== ctc-1 Cytochrome c oxidase subunit 1 in Caenorhabditis elegans ==

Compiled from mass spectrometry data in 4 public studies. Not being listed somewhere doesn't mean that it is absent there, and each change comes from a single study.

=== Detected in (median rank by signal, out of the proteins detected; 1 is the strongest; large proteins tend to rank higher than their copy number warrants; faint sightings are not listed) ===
- intestine; #670 of 2100 (1 study)
- gonad; #1200 of 2500 (1 study)
- dauer larva; #1800 of 3100 (1 study)
- larva; #2200 of 3300 (1 study)
- whole animal; #4000 of 6000 (1 study)

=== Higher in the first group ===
- adult day 12 vs adult day 2, both control RNAi, in whole adult Caenorhabditis elegans worms fed E. coli HT115: 1.6x (n=5)

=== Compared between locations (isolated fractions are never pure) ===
- gonad vs intestine, single-worm tissue, in Caenorhabditis elegans: 3.3x lower (n=6)
- gonad vs intestine, tissue pooled from five worms, in Caenorhabditis elegans: 3.7x lower (n=4)
- gonad vs intestine, in Caenorhabditis elegans: 3.7x lower (n=3)